Decanoic acid

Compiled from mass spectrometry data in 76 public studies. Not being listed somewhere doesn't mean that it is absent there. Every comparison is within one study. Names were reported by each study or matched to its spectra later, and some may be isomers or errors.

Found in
- blood plasma (Homo sapiens): 10 studies
- blood serum (Homo sapiens): 8 studies
- liver (Mus musculus): 6 studies
- blood plasma (Mus musculus): 5 studies
- feces (Homo sapiens): 3 studies
- feces (Mus musculus): 3 studies
- blood serum (Mus musculus): 3 studies
- cerebrospinal fluid (Homo sapiens): 2 studies
- cecum (Mus musculus): 2 studies
- cecal contents (Mus musculus): 2 studies
- bone marrow-derived macrophages (Mus musculus): 2 studies
- skeletal muscle (Bos taurus): 1 study
- whole animal (Caenorhabditis elegans): 1 study
- larva (Danio rerio): 1 study
- cultured cells (Fusobacterium nucleatum): 1 study
- pancreas (Homo sapiens): 1 study
- keratinocytes (Homo sapiens): 1 study
- feces (Homo sapiens with microbial community): 1 study
- saliva (Homo sapiens): 1 study
- HOG cells (Homo sapiens): 1 study
- neutrophils (Homo sapiens): 1 study
- esophageal mucosa (Homo sapiens): 1 study
- JHOC-5 cells (Homo sapiens): 1 study
- HEK293T cells (Homo sapiens): 1 study
- IMR-90 cells (Homo sapiens): 1 study
- clear cell renal cell carcinoma (Homo sapiens): 1 study
- kidney (Homo sapiens): 1 study
- glioma stem cells (Homo sapiens): 1 study
- gut (Mus musculus): 1 study
- intestine (Mus musculus): 1 study
- placenta (Mus musculus): 1 study
- CD8+ T cells (Mus musculus): 1 study
- blood serum (Mus musculus with Citrobacter portucalensis): 1 study
- urine (Mus musculus with Anaerostipes sp.): 1 study
- urine (Mus musculus with Citrobacter portucalensis): 1 study
- brown adipose tissue (Mus musculus): 1 study
- red blood cells (Mus musculus): 1 study
- lung (Mus musculus): 1 study
- skeletal muscle (tibialis anterior) (Mus musculus): 1 study
- skeletal muscle (upper arm) (Mus musculus): 1 study
- cecum (Mus musculus with microbial community): 1 study
- alveolar macrophages (Mus musculus): 1 study
- kidney (Mus musculus): 1 study
- peripheral blood mononuclear cells (Mus musculus): 1 study
- spleen macrophages (Mus musculus): 1 study
- liver macrophages (Mus musculus): 1 study
- small intestine (Mus musculus): 1 study
- extraocular muscle (Mus musculus): 1 study
- quadriceps muscle (Mus musculus): 1 study
- cecal contents (Mus musculus with Tritrichomonas musculis): 1 study
- cecum (Mus musculus with Tritrichomonas musculis): 1 study
- blood serum (Mus musculus with Tritrichomonas musculis): 1 study
- spleen (Mus musculus): 1 study
- bone marrow-derived macrophages (Mus musculus with Escherichia coli): 1 study
- 3T3-L1 cells (Mus musculus): 1 study
- colon (Mus musculus): 1 study
- cerebral cortex (Rattus norvegicus): 1 study
- cultured cells (Streptococcus gordonii): 1 study
- cultured cells (Streptococcus mutans): 1 study
- cultured cells (Streptococcus oralis): 1 study
- liver (Sus scrofa): 1 study
- tachyzoites (Toxoplasma gondii): 1 study
- bradyzoite tissue cysts (Toxoplasma gondii): 1 study
- cultured cells (Trypanosoma brucei brucei): 1 study
- leaf (Zea mays): 1 study

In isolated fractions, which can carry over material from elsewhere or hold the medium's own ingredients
- HL-1 cells, culture medium (Mus musculus): 1 study
- brain, tissue homogenate supernatant (Mus musculus with Staphylococcus aureus): 1 study
- galea, tissue homogenate supernatant (Mus musculus with Staphylococcus aureus): 1 study
- periprosthetic tissue, tissue homogenate supernatant (Mus musculus with Staphylococcus aureus): 1 study

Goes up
- mouse 3T3-L1 cells; Idh3b siRNA vs control siRNA, day 7 of differentiation: 1.7× (n=3)
- blood plasma of untrained adult men in the moderate-intensity exercise arm; 3 h after moderate-intensity exercise vs before exercise: 1.9× (n=9)
- blood plasma of untrained adult men in the sprint-interval exercise arm; 3 h after sprint-interval exercise vs before exercise: 2.3× (n=10)
- cecal contents of BALB/c mice colonized with a 14-member synthetic human gut microbiota vs cecal contents of germ-free BALB/c mice; 14SM colonization vs germ-free, both on fiber-free diet: 2.4× (n=4)

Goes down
- mouse 3T3-L1 cells; day 7 of differentiation vs day 0, control siRNA: 2.5× (n=3)
- cecal contents of BALB/c mice colonized with a 14-member synthetic human gut microbiota; fiber-rich vs fiber-free diet, both colonized with 14SM: 3.3× (n=4)
- intestine of adult mice; allogeneic bone marrow transplant vs naive: 2.7× (n=4)